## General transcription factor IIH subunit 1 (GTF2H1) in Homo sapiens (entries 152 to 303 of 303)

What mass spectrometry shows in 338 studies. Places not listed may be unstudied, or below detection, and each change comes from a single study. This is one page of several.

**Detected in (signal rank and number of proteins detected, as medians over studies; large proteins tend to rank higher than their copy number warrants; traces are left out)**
- Caco-2 cells (Homo sapiens with Severe acute respiratory syndrome coronavirus 2) | no. 4200 of 7400 (1 study)
- pancreatic cancer cells | no. 4100 of 7000 (2 studies, 4000 to 4100)
- dermal microvascular endothelial cells | no. 4000 of 6700 (2 studies, 3200 to 4700)
- MCF10A cells | no. 4200 of 7300 (4 studies, 3900 to 5500)
- medulloblastoma | no. 4100 of 7200 (1 study)
- SNU-423 cells | no. 4000 of 6600 (1 study)
- Caco-2 cells | no. 4200 of 7400 (1 study)
- BLM cells | no. 4300 of 7700 (1 study)
- SK-N-BE(2) cells | no. 4100 of 6800 (2 studies, 3300 to 4800)
- MEG-01 cells | no. 4200 of 7400 (1 study)
- RCC4 cells | no. 3900 of 6300 (1 study)
- NB4 cells | no. 3800 of 6000 (1 study)
- mobilized peripheral blood CD34+ cells | no. 4600 of 8300 (1 study)
- PANC-1 cells | no. 4400 of 7800 (3 studies, 3600 to 4600)
- colorectal cancer organoids | no. 4000 of 6400 (1 study)
- GAMG cells | no. 4200 of 7000 (2 studies, 3700 to 4700)
- neural progenitor cells | no. 4100 of 6700 (2 studies, 4000 to 4200)
- OV231 cells | no. 4300 of 7200 (1 study)
- SH-SY5Y cells | no. 4700 of 8600 (8 studies, middle half 4000 to 5100)
- Huh7 cells (Homo sapiens with Severe acute respiratory syndrome coronavirus 2) | no. 4400 of 7600 (1 study)
- A431 cells | no. 4500 of 8000 (2 studies, 4200 to 4900)
- HaCaT cells | no. 4700 of 8400 (3 studies, 2400 to 5800)
- U937 cells | no. 4100 of 6400 (3 studies, 1900 to 4100)
- A375R cells | no. 3800 of 5600 (1 study)
- 293T cells | no. 4400 of 7600 (1 study)
- Huh7 cells | no. 4500 of 7600 (5 studies, 3900 to 5200)
- neurons | no. 3900 of 5800 (1 study)
- cancer-associated fibroblasts | no. 4100 of 6400 (1 study)
- peripheral blood mononuclear cells | no. 4100 of 6300 (1 study)
- Huh7 cells (Homo sapiens with SARS coronavirus) | no. 4100 of 6500 (1 study)
- iPSC-derived cardiomyocytes | no. 4800 of 8600 (2 studies, 3900 to 5600)
- astrocytes | no. 3800 of 5600 (1 study)
- HepG2 cells | no. 4400 of 7200 (13 studies, middle half 3100 to 4600)
- A549 cells | no. 4500 of 7700 (12 studies, middle half 3800 to 4800)
- 293T cells (Homo sapiens with Severe acute respiratory syndrome coronavirus 2) | no. 4500 of 7600 (1 study)
- astrocytes (Homo sapiens with Human immunodeficiency virus 1 with Severe acute respiratory syndrome coronavirus 2) | no. 3900 of 5600 (1 study)
- PC-3 cells | no. 4500 of 7500 (5 studies, 3600 to 5300)
- OCI-AML3 cells | no. 4100 of 6000 (1 study)
- VCaP cells | no. 4400 of 7100 (1 study)
- 22Rv1 cells | no. 4500 of 7300 (1 study)
- organotypic epidermis | no. 4300 of 6700 (1 study)
- TT cells | no. 4700 of 8100 (1 study)
- MOLT-4 cells | no. 4100 of 6100 (1 study)
- OV81.2 cells | no. 4500 of 7200 (1 study)
- double-positive cells | no. 4000 of 5800 (1 study)
- Mono-Mac-6 cells | no. 4100 of 6000 (1 study)
- A2780 cells | no. 4600 of 7600 (2 studies, 3800 to 5400)
- patient-derived tumoroids | no. 4300 of 6600 (1 study)
- NB1 cells | no. 4800 of 8300 (2 studies, 3600 to 6100)
- LS174T cells | no. 4100 of 6000 (1 study)
- PLB-985 cells | no. 4100 of 5900 (1 study)
- leukemic stem/progenitor cells | no. 4700 of 7800 (1 study)
- embryonic stem cells | no. 5100 of 9000 (3 studies, 3800 to 5600)
- EA.hy926 cells | no. 4800 of 7900 (2 studies, 4600 to 5000)
- BT-474 cells | no. 4800 of 8000 (2 studies, 3800 to 5900)
- iPSC-derived microglia | no. 4400 of 6500 (1 study)
- LPS141 cells | no. 4900 of 8200 (1 study)
- SK-MEL-147 cells | no. 4800 of 8000 (1 study)
- choroid plexus organoids | no. 4400 of 6300 (1 study)
- hTERT RPE-1 cells | no. 4900 of 7800 (2 studies, 4300 to 5500)
- cardiac endothelial cells | no. 5100 of 8400 (1 study)
- Ishikawa cells | no. 4600 of 6800 (1 study)
- iPSC-derived endothelial cells | no. 4600 of 6700 (1 study)
- glioblastoma cells | no. 5200 of 8700 (2 studies, 4800 to 5600)
- Flp-In T-REx 293 cells | no. 5100 of 8300 (1 study)
- CD34+ hematopoietic stem/progenitor cells | no. 4700 of 7000 (1 study)
- lentoid bodies | no. 5200 of 8700 (1 study)
- OVCAR-3 cells | no. 5200 of 8700 (2 studies, 4000 to 6400)
- kidney endothelial cells | no. 5200 of 8500 (1 study)
- HMy2.C1R cells | no. 5000 of 7700 (1 study)
- cultured cancer cells | no. 5300 of 8300 (1 study)
- lung endothelial cells | no. 5300 of 8500 (1 study)
- placenta barrier model | no. 4900 of 7200 (1 study)
- HUVEC | no. 5400 of 8500 (3 studies, 2000 to 6100)
- NCI-H660 cells | no. 5700 of 9500 (1 study)
- endothelial colony forming cells | no. 5300 of 8300 (1 study)
- KBM-7 cells | no. 5100 of 7500 (1 study)
- LS1034 cells | no. 5300 of 7900 (1 study)
- MV4-11 cells | no. 5100 of 7400 (3 studies, 4400 to 5300)
- SW1463 cells | no. 5500 of 8600 (1 study)
- brain endothelial cells | no. 5500 of 8500 (1 study)
- BT-549 cells | no. 5200 of 7500 (1 study)
- NCI-H1975 cells | no. 5300 of 7900 (1 study)
- aortic endothelial cells | no. 5600 of 8600 (1 study)
- iPSC-derived astrocytes (Homo sapiens with JC polyomavirus) | no. 5300 of 7600 (1 study)
- NCI-H2030 cells | no. 5400 of 7900 (1 study)
- blood outgrowth endothelial cells | no. 5600 of 8300 (1 study)
- iPSC-derived macrophages | no. 5900 of 9100 (1 study)
- liver endothelial cells | no. 5700 of 8400 (1 study)
- prostate cancer cells | no. 6200 of 9600 (1 study)

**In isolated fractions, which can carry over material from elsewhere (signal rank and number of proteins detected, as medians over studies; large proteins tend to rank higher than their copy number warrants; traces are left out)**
- Huh7 cells, nucleus | no. 770 of 4200 (1 study)
- HEK293F cells, nucleus | no. 1100 of 5100 (1 study)
- fibroblasts, nucleus | no. 1300 of 6600 (1 study)
- fibroblasts, nucleus (Homo sapiens with Murine respirovirus) | no. 1400 of 6600 (1 study)

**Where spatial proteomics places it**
- nucleus | U2OS cells, NCI-H1568 cells, NCI-H1975 cells, NCI-H2009 cells, NCI-H727 cells, Flp-In 293 cells, CFBE41o- cells
- nucleosol | HCC827 cells, MCF7 cells, NCI-H322 cells

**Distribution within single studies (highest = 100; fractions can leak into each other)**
- HT-29 cells 100, RKO cells 50, induced pluripotent stem cells 43
- KYSE-270 cells 100, SU.86.86 cells 100, COR-L24 cells 58, TT cells 33
- SK-N-AS cells 100, Jurkat cells 80, CAL-33 cells 70, HEK293T cells 47
- AsPC-1 cells 100, SW1990 cells 60, PANC-1 cells 42, MIA PaCa-2 cells 35, down to HPAC cells 24
- MOLM-16 cells 100, K562 cells 92, NOMO-1 cells 45
- fractions of HEK293T cells: whole 100, microsomes 74, REEP5-positive ER membrane vesicles 38

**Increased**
- EBV infection (4 days) vs uninfected, in primary B cells isolated from human peripheral blood and cultured: 1.5x (n=3)
- EBV infection (7 days) vs uninfected, in primary B cells isolated from human peripheral blood and cultured: 1.3x (n=3)
- day 5 vs day 0 of doxycycline-induced NGN3 differentiation, in human NGN3-inducible iPSC-derived neurons (NGN3m line) differentiated in culture: 1.5x (n=3)
- day 5 vs day 3 of doxycycline-induced NGN3 differentiation, in human NGN3-inducible iPSC-derived neurons (NGN3m line) differentiated in culture: 1.9x (n=3)
- day 7 of differentiation vs day 0 iPSCs, in human Ff-I01 iPSCs differentiated into hepatocyte-like cells in 2D culture: 1.6x (n=3)
- day 9 of differentiation vs day 0 iPSCs, in human Ff-I01 iPSCs differentiated into hepatocyte-like cells in 2D culture: 1.4x (n=3)
- day 11 of differentiation vs day 0 iPSCs, in human Ff-I01 iPSCs differentiated into hepatocyte-like cells in 2D culture: 1.4x (n=3)
- day 13 of differentiation vs day 0 iPSCs, in human Ff-I01 iPSCs differentiated into hepatocyte-like cells in 2D culture: 1.6x (n=3); this study has 2 more such comparisons
- hepatocellular carcinoma tumor vs adjacent non-tumor tissue, in liver tissue from patients with hepatocellular carcinoma: 2.8x (n=124)
- 500 nM brequinar (7 days) vs DMSO, in human PaTu-8902 pancreatic cancer cells: 1.3x (n=3)
- 5 uM brequinar (7 days) vs DMSO, in human PaTu-8902 pancreatic cancer cells: 1.3x (n=3)
- STAU1 knockdown vs control, in human RD embryonal rhabdomyosarcoma cells: 1.7x (n=3)
- retinoic acid in 10% FBS for 6 days vs undifferentiated, in human SH-SY5Y neuroblastoma cells: 1.9x (n=3)
- retinoic acid then retinoic acid plus TPA in 10% FBS for 6 days vs undifferentiated, in human SH-SY5Y neuroblastoma cells: 1.6x (n=3)
- H2O2 (60 min) vs untreated, in chromatin fraction of human U2OS cells: 2x (n=4)
- reconditioning with whole blood vs decellularized, in tissue-engineered human veins: 1.5x (n=15)

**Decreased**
- 22Rv1 prostate cancer cells vs benign RWPE-1 cells, both in MEM, in human 22Rv1 prostate cancer cells vs human RWPE-1 benign prostate epithelial cells: 1.7x (n=3)
- differentiated cells vs stem cells, in differentiated epithelial cells of human colon organoids grown in vitro vs stem cells of human colon organoids grown in vitro: 1.8x (n=3)
- polychromatophilic stage vs late basophilic stage, in FACS-sorted erythroid cells from in vitro differentiation of human CD34+ hematopoietic stem and progenitor cells: 1.5x (n=4)
- orthochromatic stage vs polychromatophilic stage, in FACS-sorted erythroid cells from in vitro differentiation of human CD34+ hematopoietic stem and progenitor cells: 2.9x (n=4)
- CB039 (24 h) vs DMSO, in human HCT-116 colon cancer cells: 1.7x (n=4)
- indisulam (24 h) vs DMSO, in human HCT116 cells: 2.2x (n=6)
- day 1 vs day 0 of neuronal differentiation, in H9 human embryonic stem cells differentiating into induced neurons by NGN2 induction: 1.8x (n=2)
- day 2 vs day 0 of neuronal differentiation, in H9 human embryonic stem cells differentiating into induced neurons by NGN2 induction: 2.1x (n=2)
- day 4 vs day 0 of neuronal differentiation, in H9 human embryonic stem cells differentiating into induced neurons by NGN2 induction: 1.4x (n=2)
- day 6 vs day 0 of neuronal differentiation, in H9 human embryonic stem cells differentiating into induced neurons by NGN2 induction: 1.4x (n=2); this study has 3 more such comparisons
- day 7 of neuronal differentiation vs undifferentiated iPSCs, in human KOLF2.1J iPSCs differentiated into neurons in culture: 2.8x (n=5)
- day 10 of neuronal differentiation vs undifferentiated iPSCs, in human KOLF2.1J iPSCs differentiated into neurons in culture: 3.3x (n=5)
- day 14 of neuronal differentiation vs undifferentiated iPSCs, in human KOLF2.1J iPSCs differentiated into neurons in culture: 3.4x (n=5)
- day 21 of neuronal differentiation vs undifferentiated iPSCs, in human KOLF2.1J iPSCs differentiated into neurons in culture: 3.4x (n=5)
- day 28 of neuronal differentiation vs undifferentiated iPSCs, in human KOLF2.1J iPSCs differentiated into neurons in culture: 7.7x (n=5)
- chronic BRAF-inhibitor resistant vs parental, both DMSO-treated, in human K029A melanoma cells: 1.3x (n=3)
- heat shock (0 h recovery) vs mock shock, in NP-40-soluble proteins of human K562 cells: 1.6x (n=3)
- heat shock (1 h recovery) vs mock shock, in NP-40-soluble proteins of human K562 cells: 1.4x (n=3)
- heat shock (2 h recovery) vs mock shock, in NP-40-soluble proteins of human K562 cells: 1.5x (n=3)
- day 8 vs day 0 of neuronal induction, 2D culture, in human ReNcell neural stem cells differentiated into neurons: 1.5x (n=2)
- differentiated vs undifferentiated, wild type, in human SH-SY5Y neuroblastoma cells: 1.7x (n=3)
- PMA-differentiated M0 macrophages vs undifferentiated THP-1 monocytes, in PMA-differentiated human THP-1 macrophages vs human THP-1 cells: 1.7x (n=3)

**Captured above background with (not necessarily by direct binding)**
- GFP-XPA wild type pull-down vs GFP alone, after UV-C, in GFP-Trap pull-downs from doxycycline-induced human cells expressing GFP-tagged proteins: quantified only in XPA WT UV (n=4)
- anti-IGF2BP3 pull-down vs control IgG, DMSO vehicle, in anti-IGF2BP3 or control IgG immunoprecipitates from human HCT116 cells: quantified only in IGF2BP3 DMSO (n=3)
- anti-IGF2BP3 pull-down vs control IgG, tunicamycin, in anti-IGF2BP3 or control IgG immunoprecipitates from human HCT116 cells: quantified only in IGF2BP3 tunicamycin (n=3)
- AS25 monobody pull-down vs HA4 Y87A control monobody pull-down, in streptavidin pull-downs with biotinylated monobodies from human K562 cell lysate: 2.8x (n=3)
- GFP-PRICKLE1 pull-down vs GFP alone, in anti-GFP pull-downs from human MDA-MB-231 breast cancer cells stably expressing GFP or GFP-PRICKLE1: quantified only in GFP-PRICKLE1 (n=2)

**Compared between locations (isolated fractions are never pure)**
- late vs early endosomes, infected without amphotericin B, in Homo sapiens A549 cells: 2.1x higher (n=3)
- cancer-associated fibroblasts vs cancer cell lines, in Homo sapiens: 2.1x lower (n=3)
- nucleus vs cytosol, resting cells, in Homo sapiens CD4+ T cells: 2.7x higher (n=3)
- HT-29 cells vs iPSCs, in Homo sapiens: 2.3x higher (n=3)
- nucleus vs cytosol, in human neural stem cells: 1.5x higher (n=4)

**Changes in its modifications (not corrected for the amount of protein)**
- K240 acetylation (P32780): KANSL2 knockout vs wild type, in human JJN3 multiple myeloma cells: 1.4x lower (n=4)
- S357 phosphorylation (P32780): DYRK1A(WT)-SFB overexpression vs parental, in human RPE-1 retinal pigment epithelial cells: 1.6x higher (n=4)